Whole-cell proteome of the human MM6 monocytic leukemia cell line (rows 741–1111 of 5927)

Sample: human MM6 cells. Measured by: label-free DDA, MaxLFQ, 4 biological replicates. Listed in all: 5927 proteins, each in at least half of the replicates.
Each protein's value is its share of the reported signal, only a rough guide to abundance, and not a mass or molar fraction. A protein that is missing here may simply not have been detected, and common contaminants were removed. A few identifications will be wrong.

DDX46 [Q7L014]: 0.028%; EIF1 [P41567]: 0.028%; PRPF40A [O75400]: 0.028%; MBNL1 [Q9NR56]: 0.028%; RPS6KA1 [Q15418]: 0.028%; CDC5L [Q99459]: 0.027%; BCCIP [Q9P287]: 0.027%; PSIP1 [O75475]: 0.027%; ST13/ST13P5 [P50502]: 0.027%; UHRF1 [Q96T88]: 0.027%; IPO9 [Q96P70]: 0.027%; AIMP2 [Q13155]: 0.027%; MACF1 [H3BPE1]: 0.027%; NOP58 [Q9Y2X3]: 0.027%; IDE [P14735]: 0.027%; PSME3 [P61289]: 0.027%; SLC25A5 [P05141]: 0.027%; GBE1 [Q04446]: 0.027%; RPL22 [P35268]: 0.027%; PAFAH1B3 [Q15102]: 0.027%; PGLS [O95336]: 0.027%; RBM25 [P49756]: 0.027%; ME2 [P23368]: 0.027%; FAU [P62861]: 0.027%; SMARCC2 [Q8TAQ2]: 0.027%.
RAP1B/RAP1BL [P61224]: 0.027%; NME1 [P15531]: 0.027%; DPYSL2 [Q16555]: 0.027%; U2SURP [O15042]: 0.027%; ETF1 [P62495]: 0.027%; SUCLG2 [Q96I99]: 0.027%; LETM1 [O95202]: 0.027%; HK2 [P52789]: 0.027%; CDKN2A/CDKN2B [P42771]: 0.027%; NUP98 [P52948]: 0.027%; STAT1 [P42224]: 0.026%; MTREX [P42285]: 0.026%; ADH5 [P11766]: 0.026%; ATP5IF1 [Q9UII2]: 0.026%; B4DLN1 (Mitochondrial dicarboxylate carrier): 0.026%; UBE2I [P63279]: 0.026%; RPL30 [P62888]: 0.026%; UCHL5 [Q5LJA5]: 0.026%; ECPAS [Q5VYK3]: 0.026%; EIF3K [Q9UBQ5]: 0.026%; UBA6 [A0AVT1]: 0.026%; CHORDC1 [Q9UHD1]: 0.026%; VBP1 [P61758]: 0.026%; PTPRC [P08575]: 0.026%; ERLIN2 [O94905]: 0.026%.
PPP2CA [P67775]: 0.026%; CSNK2A1/CSNK2A3 [P68400]: 0.026%; XRN2 [Q9H0D6]: 0.026%; FKBP3 [Q00688]: 0.026%; FMNL1 [O95466]: 0.026%; DNM1L [O00429]: 0.026%; RTCB [Q9Y3I0]: 0.026%; ATG3 [Q9NT62]: 0.026%; SON [P18583]: 0.026%; HEXA [P06865]: 0.026%; TUBB8/TUBB8B [Q3ZCM7]: 0.026%; PSMD12 [O00232]: 0.026%; PSMA2 [P25787]: 0.026%; ZYX [Q15942]: 0.025%; S100A6 [P06703]: 0.025%; LYAR [Q9NX58]: 0.025%; GRK2 [P25098]: 0.025%; INPP5D [Q92835]: 0.025%; GFM1 [Q96RP9]: 0.025%; SRP9 [P49458]: 0.025%; RPL21 [P46778]: 0.025%; BAG6 [P46379]: 0.025%; FUBP3 [Q96I24]: 0.025%; PFDN5 [Q99471]: 0.025%; PLPBP [O94903]: 0.025%.
EIF3H [O15372]: 0.025%; RAB2A [P61019]: 0.025%; USO1 [O60763]: 0.025%; NCBP1 [Q09161]: 0.025%; ATP5F1C [P36542]: 0.025%; PMPCA [Q10713]: 0.025%; SFXN1 [Q9H9B4]: 0.025%; NSUN2 [Q08J23]: 0.025%; UQCRH [P07919]: 0.025%; LRRC47 [Q8N1G4]: 0.025%; KCNAB2 [Q13303]: 0.025%; SAFB2 [Q14151]: 0.025%; TARDBP [Q13148]: 0.025%; APEH [P13798]: 0.025%; CYC1 [P08574]: 0.025%; CLINT1 [Q14677]: 0.025%; PABPC4 [Q13310]: 0.024%; PRDX5 [P30044]: 0.024%; SNRPA1 [P09661]: 0.024%; ABCF2 [Q9UG63]: 0.024%; BAZ1B [Q9UIG0]: 0.024%; NAP1L4 [Q99733]: 0.024%; ALDH9A1 [P49189]: 0.024%; PUF60 [Q9UHX1]: 0.024%; MSH6 [P52701]: 0.024%.
FARSA [Q9Y285]: 0.024%; MADD [Q8WXG6]: 0.024%; TCERG1 [O14776]: 0.024%; DIS3 [Q9Y2L1]: 0.024%; AARS1 [P49588]: 0.024%; RPS10 [P46783]: 0.024%; NSFL1C [Q9UNZ2]: 0.024%; SCAMP3 [O14828]: 0.024%; FUCA1 [P04066]: 0.024%; NUP93 [Q8N1F7]: 0.024%; TECR [Q9NZ01]: 0.024%; HLA-C [P10321]: 0.024%; RAVER1 [Q8IY67]: 0.024%; SEPTIN9 [Q9UHD8]: 0.024%; ATP5PO [P48047]: 0.024%; ANXA7 [P20073]: 0.024%; RBM8A [Q9Y5S9]: 0.024%; RPL36 [Q9Y3U8]: 0.024%; ETFB [P38117]: 0.024%; RRM1 [P23921]: 0.024%; AKR1A1 [P14550]: 0.024%; VPS4B [O75351]: 0.023%; PSMA4 [P25789]: 0.023%; CCAR1 [Q8IX12]: 0.023%; LARP1 [Q6PKG0]: 0.023%.
RAB10 [P61026]: 0.023%; TPM4 [P67936]: 0.023%; APRT [P07741]: 0.023%; AIMP1 [Q12904]: 0.023%; UBAP2L [Q14157]: 0.023%; AGPS [O00116]: 0.023%; UGP2 [Q16851]: 0.023%; XPNPEP1 [Q9NQW7]: 0.023%; WDR11 [Q9BZH6]: 0.023%; CALU [O43852]: 0.023%; DNAJC7 [Q99615]: 0.023%; CPSF6 [Q16630]: 0.023%; STT3B [Q8TCJ2]: 0.023%; HDAC1 [Q13547]: 0.023%; HEXB [P07686]: 0.023%; VAT1 [Q99536]: 0.023%; FXR1 [P51114]: 0.023%; MDN1 [Q9NU22]: 0.023%; HBS1L [Q9Y450]: 0.023%; SLC3A2 [P08195]: 0.023%; DKC1 [O60832]: 0.023%; STOML2 [Q9UJZ1]: 0.023%; DCTN1 [Q14203]: 0.023%; CNPY3 [Q9BT09]: 0.023%; TIAL1 [Q01085]: 0.023%.
DECR1 [Q16698]: 0.023%; NPC2 [P61916]: 0.023%; SEC61A1 [P61619]: 0.023%; MAN2B1 [O00754]: 0.022%; DYNC1LI1 [Q9Y6G9]: 0.022%; SNU13 [P55769]: 0.022%; EIF3D [O15371]: 0.022%; USP39 [Q53GS9]: 0.022%; SLC16A3 [O15427]: 0.022%; RHOG [P84095]: 0.022%; VRK1 [Q99986]: 0.022%; SUCLG1 [P53597]: 0.022%; HK1 [P19367]: 0.022%; BAZ1A [Q9NRL2]: 0.022%; PDHA1 [P08559]: 0.022%; CORO7 [P57737]: 0.022%; SNRPB2 [P08579]: 0.022%; DNAJC3 [Q13217]: 0.022%; CDK1 [P06493]: 0.022%; HMGN1 [P05114]: 0.022%; SNRPG/SNRPGP15 [P62308]: 0.022%; RPLP1 [P05386]: 0.022%; CTSB [P07858]: 0.022%; UMPS [P11172]: 0.022%; PGM1 [P36871]: 0.022%.
EIF1AY [O14602]: 0.022%; KPNA1 [P52294]: 0.022%; TRIM25 [Q14258]: 0.022%; SEC63 [Q9UGP8]: 0.022%; CLUH [O75153]: 0.022%; CNOT1 [A5YKK6]: 0.022%; CNPY2 [Q9Y2B0]: 0.022%; SYK [P43405]: 0.022%; MYDGF [Q969H8]: 0.022%; RTRAF [Q9Y224]: 0.021%; UBE2D3/UBE2D2 [P61077]: 0.021%; CTSZ [Q9UBR2]: 0.021%; NUP205 [Q92621]: 0.021%; UBE2K [P61086]: 0.021%; GRN [P28799]: 0.021%; DLST [P36957]: 0.021%; SNRNP40 [Q96DI7]: 0.021%; S100A4 [P26447]: 0.021%; SMARCA4 [P51532]: 0.021%; SSR1 [P43307]: 0.021%; NUDT21 [O43809]: 0.021%; BOLA2 [Q9H3K6]: 0.021%; SRPRA [P08240]: 0.021%; OCIAD1 [Q9NX40]: 0.021%; UBTF [P17480]: 0.021%.
WARS1 [P23381]: 0.021%; EIF2A [Q9BY44]: 0.021%; ANXA11 [P50995]: 0.021%; NRDC [O43847]: 0.021%; UNC45A [Q9H3U1]: 0.021%; MRTO4 [Q9UKD2]: 0.021%; PFAS [O15067]: 0.021%; ATP1B3 [P54709]: 0.021%; PFDN2 [Q9UHV9]: 0.021%; HSD17B11 [Q8NBQ5]: 0.021%; MYL12A [P19105]: 0.021%; COPE [O14579]: 0.021%; SSBP1 [Q04837]: 0.021%; RBM4 [Q9BWF3]: 0.021%; MTAP [Q13126]: 0.021%; ERO1A [Q96HE7]: 0.021%; APMAP [Q9HDC9]: 0.021%; SOD2 [P04179]: 0.021%; PRPS1 [P60891]: 0.021%; THOC2 [Q8NI27]: 0.021%; ARF4 [P18085]: 0.02%; PLEK [P08567]: 0.02%; HMGN2 [P05204]: 0.02%; PSAP [P07602]: 0.02%; SART1 [O43290]: 0.02%.
ATP13A1 [Q9HD20]: 0.02%; EMC1 [Q8N766]: 0.02%; SRPRB [Q9Y5M8]: 0.02%; PDHB [P11177]: 0.02%; USP5 [P45974]: 0.02%; HSPA4L [O95757]: 0.02%; IGF2BP2 [Q9Y6M1]: 0.02%; JPT1 [Q9UK76]: 0.02%; SF1 [Q15637]: 0.02%; KPNA4 [O00629]: 0.02%; PABPN1/BCL2L2 [Q86U42]: 0.02%; SQOR [Q9Y6N5]: 0.02%; PSAT1 [Q9Y617]: 0.02%; METAP1 [P53582]: 0.02%; SUGT1 [Q9Y2Z0]: 0.02%; GRHPR [Q9UBQ7]: 0.02%; VPS35 [Q96QK1]: 0.02%; AFG3L2 [Q9Y4W6]: 0.02%; NAMPT [P43490]: 0.02%; NCAPH [Q15003]: 0.02%; TM9SF2 [Q99805]: 0.02%; SLTM [Q9NWH9]: 0.02%; PNPT1 [Q8TCS8]: 0.02%; CNN2 [Q99439]: 0.02%; GOT2 [P00505]: 0.02%.
PRMT5 [O14744]: 0.02%; RBM28 [Q9NW13]: 0.02%; SORD [Q00796]: 0.02%; LYPLA1 [O75608]: 0.02%; SEPTIN6 [Q14141]: 0.02%; ZNF207 [O43670]: 0.02%; DDX6 [P26196]: 0.019%; POLD1 [P28340]: 0.019%; ELOB [Q15370]: 0.019%; RRP12 [Q5JTH9]: 0.019%; COPS2 [P61201]: 0.019%; ACAA2 [P42765]: 0.019%; SH3BGRL [O75368]: 0.019%; RAB3GAP1 [Q15042]: 0.019%; HARS1 [P12081]: 0.019%; OSTF1 [Q92882]: 0.019%; SPAG9 [O60271]: 0.019%; PCM1 [Q15154]: 0.019%; CTBP1 [Q13363]: 0.019%; STK26 [Q9P289]: 0.019%; HP1BP3 [Q5SSJ5]: 0.019%; DAZAP1 [Q96EP5]: 0.019%; VPS13C [Q709C8]: 0.019%; ELOC [Q15369]: 0.019%; SYMPK [Q92797]: 0.019%.
CAPN1 [P07384]: 0.019%; AP2A2 [O94973]: 0.019%; H2AC21 [Q8IUE6]: 0.019%; RAB32 [Q13637]: 0.019%; EIF6 [P56537]: 0.019%; PFDN6 [O15212]: 0.019%; PMPCB [O75439]: 0.019%; TTLL12 [Q14166]: 0.019%; TSNAX [Q99598]: 0.019%; NAXE [Q8NCW5]: 0.019%; RPL35 [P42766]: 0.019%; SAP18 [O00422]: 0.019%; TYMS [P04818]: 0.019%; POLR2B [P30876]: 0.019%; FLII [Q13045]: 0.019%; SURF4 [O15260]: 0.019%; NUP155 [O75694]: 0.019%; STK10 [O94804]: 0.019%; FAM120A [Q9NZB2]: 0.019%; CPT1A [P50416]: 0.019%; PPP6R3 [Q5H9R7]: 0.019%; SRCAP [Q6ZRS2]: 0.018%; AIP [O00170]: 0.018%; ANP32E [Q9BTT0]: 0.018%; PLAA [Q9Y263]: 0.018%.
TMOD3 [Q9NYL9]: 0.018%; PRKAR1A [P10644]: 0.018%; EDC4 [Q6P2E9]: 0.018%; PDS5B [Q9NTI5]: 0.018%; PPID [Q08752]: 0.018%; H2BC21/H2BC11/H2BC3/… [Q16778]: 0.018%; MDC1 [Q14676]: 0.018%; SERPINH1 [P50454]: 0.018%; EHD1 [Q9H4M9]: 0.018%; PCYT2 [Q99447]: 0.018%; NOP2 [P46087]: 0.018%; GNL3 [Q9BVP2]: 0.018%; DBN1 [Q16643]: 0.018%; CA2 [P00918]: 0.018%; TWF2 [Q6IBS0]: 0.018%; PPP6R1 [Q9UPN7]: 0.018%; DMXL2 [Q8TDJ6]: 0.018%; SNX3 [O60493]: 0.018%; ACADVL [P49748]: 0.018%; DCPS [Q96C86]: 0.018%; ANPEP [P15144]: 0.018%; YWHAH [Q04917]: 0.018%; FKBP1A [P62942]: 0.018%; PPP1R27 [Q86WC6]: 0.018%; DDX24 [Q9GZR7]: 0.018%.
PCNP [Q8WW12]: 0.018%; BRIX1 [Q8TDN6]: 0.018%; PDCD5 [O14737]: 0.018%; RO60 [P10155]: 0.018%; LYPLA2 [O95372]: 0.018%; NPLOC4 [Q8TAT6]: 0.018%; SUPT6H [Q7KZ85]: 0.018%; RAP1GDS1 [P52306]: 0.018%; CD44 [P16070]: 0.018%; THOP1 [P52888]: 0.018%; UCHL3 [P15374]: 0.018%; TXNDC12 [O95881]: 0.018%; GSS [P48637]: 0.018%; CCDC47 [Q96A33]: 0.018%; PARVG [Q9HBI0]: 0.018%; DAP [P51397]: 0.018%; DCTN2 [Q13561]: 0.018%; NMT1 [P30419]: 0.018%; SAFB [Q15424]: 0.018%; SRSF10 [O75494]: 0.018%; NCAPG [Q9BPX3]: 0.018%; AKR7A2 [O43488]: 0.017%; SUMO1 [P63165]: 0.017%; CHERP [Q8IWX8]: 0.017%; HSD17B12 [Q53GQ0]: 0.017%.
CPSF2 [Q9P2I0]: 0.017%; CBX5 [P45973]: 0.017%; KPNA3 [O00505]: 0.017%; POLR2A [P24928]: 0.017%; DDX23 [Q9BUQ8]: 0.017%; GEMIN5 [Q8TEQ6]: 0.017%; DOCK10 [Q96BY6]: 0.017%; CHAMP1 [Q96JM3]: 0.017%; COX6B1 [P14854]: 0.017%; CORO1C [Q9ULV4]: 0.017%; VAV1 [P15498]: 0.017%; RUFY1 [Q96T51]: 0.017%; MOGS [Q13724]: 0.017%; FDFT1 [P37268]: 0.017%; ENSA [O43768]: 0.017%; CMPK1 [P30085]: 0.017%; ARPC5L [Q9BPX5]: 0.017%; HTATSF1 [O43719]: 0.017%; CEBPZ [Q03701]: 0.017%; ATXN10 [Q9UBB4]: 0.017%; TBL1XR1 [Q9BZK7]: 0.017%.